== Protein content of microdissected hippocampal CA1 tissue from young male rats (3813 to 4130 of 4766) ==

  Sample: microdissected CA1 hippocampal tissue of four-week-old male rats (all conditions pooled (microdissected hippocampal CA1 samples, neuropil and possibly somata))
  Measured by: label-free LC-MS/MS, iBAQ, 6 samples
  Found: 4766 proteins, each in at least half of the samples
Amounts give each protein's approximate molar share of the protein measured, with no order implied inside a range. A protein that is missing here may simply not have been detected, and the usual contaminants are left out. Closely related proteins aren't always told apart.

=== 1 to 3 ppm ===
Symbol	Protein
A0A0G2JXG5	
A0A0G2JZP9	
Aar2	
Abcb1	ATP-dependent translocase ABCB1
Abhd4	(Lyso)-N-acylphosphatidylethanolamine lipase
Acan	Aggrecan core protein
Acin1	Apoptotic chromatin condensation inducer in the nucleus
Acot1	Acyl-coenzyme A thioesterase 1
Adam10	Disintegrin and metalloproteinase domain-containing protein 10
Adar	Double-stranded RNA-specific adenosine deaminase
Adck1	AarF domain-containing protein kinase 1
Adgrl2	Adhesion G protein-coupled receptor L2
Ago2	Protein argonaute-2
Akap12	A-kinase anchor protein 12
Akt1	RAC-alpha serine/threonine-protein kinase
Aktip	AKT-interacting protein
Aldh1l2	10-formyltetrahydrofolate dehydrogenase
Als2	Alsin
Amigo1	Amphoterin-induced protein 1
Ank1	Ankyrin 1
Ankrd40	Ankyrin repeat domain 40
Ano10	Anoctamin
Arhgef12	Rho guanine nucleotide exchange factor 12
Arid1b	AT-rich interaction domain 1B
Arpp21	cAMP regulated phosphoprotein 21
Astn2	Astrotactin-2
Atg16l1	Autophagy-related protein 16-1
Atg2b	Autophagy related 2B
Atg9a	Autophagy-related protein 9A
Atl3	Atlastin-3
Atp9b	Phospholipid-transporting ATPase
Bpnt2	Golgi-resident adenosine 3',5'-bisphosphate 3'-phosphatase
Brox	BRO1 domain-containing protein BROX
C3	Complement C3
Cacna2d2	Voltage-dependent calcium channel subunit alpha-2/delta-2
Cadps2	Calcium dependent secretion activator 2
Cars2	Probable cysteine--tRNA ligase, mitochondrial
Cbr3	Carbonyl reductase [NADPH] 3
Cc2d1a	Coiled-coil and C2 domain-containing protein 1A
Cdc40	Pre-mRNA-processing factor 17
Cdh8	Cadherin-8
Cds1	Phosphatidate cytidylyltransferase 1
Celsr2	Cadherin, EGF LAG seven-pass G-type receptor 2
Cert1	Ceramide transfer protein
Chd4	Chromodomain-helicase-DNA-binding protein 4
Chrm3	Muscarinic acetylcholine receptor M3
Clcc1	Chloride channel CLIC-like protein 1
Clcn2	Chloride channel protein 2
Clmp	CXADR-like membrane protein
Clstn3	Calsyntenin-3
Cnot11	CCR4-NOT transcription complex subunit 11
Cog6	Conserved oligomeric Golgi complex subunit 6
Col4a1	Collagen type IV alpha 1 chain
Cplx3	Complexin 3
Cpt1a	Carnitine O-palmitoyltransferase 1, liver isoform
Cth	Cystathionine gamma-lyase
Ctnnbl1	Beta-catenin-like protein 1
Ctps2	CTP synthase 2
Cygb	Cytoglobin
Dcx	Neuronal migration protein doublecortin
Dda1	DET1- and DDB1-associated protein 1
Ddhd1	DDHD domain containing 1
Ddo	D-aspartate oxidase
Ddx21	Nucleolar RNA helicase 2
Dek	Protein DEK
Dennd1a	DENN domain containing 1A
Dgkh	Diacylglycerol kinase
Dhx30	ATP-dependent RNA helicase DHX30
Dip2a	Disco-interacting protein 2 homolog A
Dmd	Dystrophin
Dmxl1	DmX-like protein 1
Dnajc10	DnaJ homolog subfamily C member 10
Dnajc13	DnaJ heat shock protein family (Hsp40) member C13
Dnajc16	DnaJ homolog subfamily C member 16
Doc2a	Double C2-like domain-containing protein alpha
Dst	Dystonin
Dut	Deoxyuridine 5'-triphosphate nucleotidohydrolase
Edc3	Enhancer of mRNA-decapping protein 3
Eef1akmt1	EEF1A lysine methyltransferase 1
Efr3a	Protein EFR3 homolog A
Eif2b2	Translation initiation factor eIF2B subunit beta
Elp5	Elongator complex protein 5
Eml1	Echinoderm microtubule-associated protein-like 1
Endog	
Eps15	Epidermal growth factor receptor pathway substrate 15
Faf1	FAS-associated factor 1
Fah	Fumarylacetoacetase
Fam107b	Protein FAM107B
Fam151b	
Fam171a1	Family with sequence similarity 171, member A1
Fam219a	Family with sequence similarity 219, member A
Fbxl18	F-box and leucine-rich repeat protein 18
Fcho2	F-BAR domain only protein 2
Fcsk	Fucose kinase
Fgb	Fibrinogen beta chain
Fip1l1	Pre-mRNA 3'-end-processing factor FIP1
Flad1	FAD synthase
Flna	
Flnb	Filamin B
Fmnl2	Formin-like 2
Fnbp1l	Formin-binding protein 1-like
Fntb	Protein farnesyltransferase subunit beta
Foxred1	FAD-dependent oxidoreductase domain-containing protein 1
Fuca1	Tissue alpha-L-fucosidase
Gba2	Non-lysosomal glucosylceramidase
Ggact	Gamma-glutamylaminecyclotransferase
Ggps1	Geranylgeranyl pyrophosphate synthase
Ghitm	Growth hormone-inducible transmembrane protein
Gigyf2	GRB10 interacting GYF protein 2
Glb1	Beta-galactosidase
Gna14	Guanine nucleotide-binding protein subunit alpha
Gramd1a	Protein Aster-A
Grb14	Growth factor receptor-bound protein 14
Grk6	G protein-coupled receptor kinase 6
Grm1	Metabotropic glutamate receptor 1
Hecw2	HECT-type E3 ubiquitin transferase
Hexim1	Protein HEXIM1
Hmg20a	High mobility group protein 20A
Hsd11b1	11-beta-hydroxysteroid dehydrogenase 1
Hspb1	Heat shock protein beta-1
Htatsf1	17S U2 SnRNP complex component HTATSF1
Ift56	Intraflagellar transport protein 56
Ik	Protein Red
Itpk1	Inositol-tetrakisphosphate 1-kinase
Ivns1abp	Influenza virus NS1A binding protein (Predicted), isoform CRA_a
Jam3	Junctional adhesion molecule C
Kbtbd3	Kelch repeat and BTB domain containing 3
Kctd5	BTB/POZ domain-containing protein KCTD5
Kif27	Kinesin-like protein KIF27
Klhl26	Kelch-like family member 26
Larp4b	La ribonucleoprotein 4B
Larp6	La ribonucleoprotein 6, translational regulator
Larp7	La-related protein 7
Lias	Lipoyl synthase, mitochondrial
Lman2l	Lectin, mannose-binding 2-like
Lpgat1	Lysophosphatidylglycerol acyltransferase 1
Lrfn3	Leucine-rich repeat and fibronectin type-III domain-containing protein 3
Lrrfip1	Leucine-rich repeat flightless-interacting protein 1
Lrrn1	Leucine-rich repeat neuronal protein 1
Map2k7	Dual specificity mitogen-activated protein kinase kinase 7
Map4k4	non-specific serine/threonine protein kinase
Mast1	Microtubule-associated serine/threonine-protein kinase 1
Mdga1	MAM domain-containing glycosylphosphatidylinositol anchor protein 1
Mdga2	MAM domain-containing glycosylphosphatidylinositol anchor protein 2
Mepce	RNA methyltransferase
Mfap1a	Microfibrillar-associated protein 1A
Mical1	[F-actin]-monooxygenase MICAL1
Mical3	F-actin monooxygenase
Mipep	Mitochondrial intermediate peptidase
Mlip	Muscular LMNA-interacting protein
Mlycd	Malonyl-CoA decarboxylase, mitochondrial
Mms19	MMS19 nucleotide excision repair protein
Mocs3	Adenylyltransferase and sulfurtransferase MOCS3
Mrpl10	Large ribosomal subunit protein uL10m
Mrpl19	Large ribosomal subunit protein bL19m
Mrpl37	Large ribosomal subunit protein mL37
Mrpl47	
Mrps18a	Mitochondrial ribosomal protein S18A
Mrps2	Mitochondrial ribosomal protein S2
Mrps5	Small ribosomal subunit protein uS5m
Mrps9	Small ribosomal subunit protein uS9m
Mta2	Metastasis-associated gene family, member 2
Mtmr7	Myotubularin related protein 7
Mtpap	Mitochondrial poly(A) polymerase
Mtss2	MTSS I-BAR domain containing 2
Naa25	N-alpha-acetyltransferase 25, NatB auxiliary subunit
Nat10	RNA cytidine acetyltransferase
Nck1	Cytoplasmic protein
Ncstn	Nicastrin
ND2	NADH-ubiquinone oxidoreductase chain 2
Ndor1	NADPH-dependent diflavin oxidoreductase 1
Nelfb	Negative elongation factor complex member B
Nes	Nestin
Ninj1	Ninjurin-1
Npl	N-acetylneuraminate lyase
Nptx2	Neuronal pentraxin-2
Nt5c3b	7-methylguanosine phosphate-specific 5'-nucleotidase
Ntpcr	Nucleoside-triphosphatase, cancer-related
Nudcd1	NudC domain-containing protein 1
Nudt16	U8 snoRNA-decapping enzyme
Numb	Protein numb homolog
Nwd2	NACHT and WD repeat domain containing 2
Ogfr	Opioid growth factor receptor
Oplah	5-oxoprolinase
Osbp2	Oxysterol-binding protein
Osbpl10	Oxysterol-binding protein
Pak5	Serine/threonine-protein kinase PAK 5
Panx1	Pannexin-1
Parp1	Poly [ADP-ribose] polymerase 1
Pcdh10	Protocadherin 10
Pcdhgb7	Protocadherin gamma subfamily B, 7
Pde4b	3',5'-cyclic-AMP phosphodiesterase 4B
Pde6a	Phosphodiesterase
Pelp1	Proline-, glutamic acid- and leucine-rich protein 1
Pgm2	Phosphoglucomutase 2
Pik3r1	Phosphatidylinositol 3-kinase regulatory subunit alpha
Pin4	Peptidyl-prolyl cis-trans isomerase
Pip5k1a	Phosphatidylinositol 4-phosphate 5-kinase type-1 alpha
Plekha5	Pleckstrin homology domain containing A5
Pls1	Plastin 1
Plxdc2	Plexin domain containing 2
Pnma2	PNMA family member 2
Pnpt1	Polyribonucleotide nucleotidyltransferase 1, mitochondrial
Polr2c	DNA-directed RNA polymerase II subunit RPB3
Polr2i	DNA-directed RNA polymerase subunit
Ppig	Peptidyl-prolyl cis-trans isomerase G
Ppp1r12b	Protein phosphatase 1 regulatory subunit
Ppp1r13b	Protein phosphatase 1, regulatory subunit 13B
Ppp1r3g	
Ppp1r8	
Prkcz	Protein kinase C zeta type
Prpf31	U4/U6 small nuclear ribonucleoprotein Prp31
Prpf4	U4/U6 small nuclear ribonucleoprotein Prp4
Prpf40a	Pre-mRNA-processing factor 40 homolog A
Prpf6	Pre-mRNA-processing factor 6
Psmg1	Proteasome assembly chaperone 1
Ptar1	Protein prenyltransferase alpha subunit repeat containing 1
Ptpdc1	
Qng1	Queuosine 5'-phosphate N-glycosylase/hydrolase
Rabgap1l	RAB GTPase activating protein 1-like
Ranbp2	E3 SUMO-protein ligase RanBP2
Rasal2	RAS protein activator like 2
Rasgef1a	RasGEF domain family, member 1A
Rbm22	Pre-mRNA-splicing factor RBM22
Rbm26	RNA-binding protein 26
Reps2	RALBP1 associated Eps domain containing 2
Rin1	Ras and Rab interactor 1
Rmc1	Regulator of MON1-CCZ1 complex
Rmnd5a	
Rnf123	E3 ubiquitin-protein ligase RNF123
Rpa1	Replication protein A subunit
Rpa3	Replication protein A3
Rprd1b	Regulation of nuclear pre-mRNA domain-containing protein
Rps6ka5	non-specific serine/threonine protein kinase
Rtn4r	Reticulon-4 receptor
Ryr3	
Sbds	Ribosome maturation protein SBDS
Scd2/Scd1	Stearoyl-CoA desaturase 2
Scfd2	Sec1 family domain containing 2
Scyl1	N-terminal kinase-like protein
Sec61a1	Protein transport protein Sec61 subunit alpha isoform 1
Seh1l	
Serinc1	
Serpinb1b	Leukocyte elastase inhibitor
Sez6	Seizure related 6 homolog
Sh3rf1	E3 ubiquitin-protein ligase SH3RF1
Shf	Src homology 2 domain containing F
Slc25a24	Mitochondrial adenyl nucleotide antiporter SLC25A24
Slc25a42	Mitochondrial coenzyme A transporter SLC25A42
Slc4a3	Anion exchange protein 3
Slitrk3	SLIT and NTRK-like family, member 3
Snx18	Sorting nexin
Son	SON DNA and RNA binding protein
Sorcs2	Sortilin-related VPS10 domain containing receptor 2
Specc1	Sperm antigen with calponin homology and coiled-coil domains 1
Speg	Striated muscle-specific serine/threonine-protein kinase
Ssbp1	Single-stranded DNA-binding protein, mitochondrial
Ssrp1	FACT complex subunit SSRP1
St8sia3	ST8 alpha-N-acetyl-neuraminide alpha-2,8-sialyltransferase 3
Stam2	Signal transducing adapter molecule 2
Stard7	Phosphatidylcholine transfer protein
Stat3	Signal transducer and activator of transcription 3
Stau1	Double-stranded RNA-binding protein Staufen homolog 1
Strada	STE20-related kinase adapter protein alpha
Supt16h	FACT complex subunit
Supt5h	Transcription elongation factor SPT5
Supt6h	Transcription elongation factor SPT6
Susd2	Sushi domain containing 2
Swap70	Switching B-cell complex subunit SWAP70
Tcf20	Transcription factor 20
Tcf4	Transcription factor 4
Tgfbrap1	Transforming growth factor, beta receptor associated protein 1
Tgm2	Protein-glutamine gamma-glutamyltransferase 2
Tjp2	Tight junction protein 2
Tle4	Transducin-like enhancer protein 4
Tmcc3	Transmembrane and coiled-coil domain family 3
Tmem143	Transmembrane protein 143
Tnpo1	Transportin-1
Tns3	Tensin3
Top2b	DNA topoisomerase 2
Top3b	DNA topoisomerase
Tph2	Tryptophan 5-hydroxylase 2
Trip4	Activating signal cointegrator 1
Trmu	Mitochondrial tRNA-specific 2-thiouridylase 1
Trpc4	Short transient receptor potential channel 4
Ttbk1	non-specific serine/threonine protein kinase
Tuba1c	Tubulin alpha-1C chain
Txndc15	Thioredoxin domain-containing protein 15
Ube2q2l	
Ubr2	E3 ubiquitin-protein ligase
Ubtf	Nucleolar transcription factor 1
Ubxn2b	UBX domain-containing protein 2B
Uckl1	Uridine-cytidine kinase
Ulk3	Serine/threonine-protein kinase ULK3
Unc5c	Netrin receptor UNC5C
Uprt	
Usp4	Ubiquitin carboxyl-terminal hydrolase 4
Usp8	Ubiquitin carboxyl-terminal hydrolase
USP9Y	Ubiquitin carboxyl-terminal hydrolase
Vasp	Vasodilator-stimulated phosphoprotein
Vom2r40	G-protein coupled receptors family 3 profile domain-containing protein
Vps39	VPS39 subunit of HOPS complex
Vps8	VPS8 subunit of CORVET complex
Washc3	WASH complex subunit 3
Wbp11	WW domain-binding protein 11
Xpot	
Yars2	Tyrosine--tRNA ligase, mitochondrial
Ythdc2	
Zc3h14	Zinc finger CCCH domain-containing protein 14
Zdhhc17	Palmitoyltransferase ZDHHC17
Zfp326	DBIRD complex subunit ZNF326
Zfp512	Zinc finger protein 512
Zfp638	Zinc finger protein 638
Zfpl1	Zinc finger protein-like 1
Zfyve16	Zinc finger FYVE domain-containing protein 16
Znf365	Protein ZNF365
Zyg11b	Zyg-11 family member B, cell cycle regulator
Zzef1	Zinc finger ZZ-type and EF-hand domain containing 1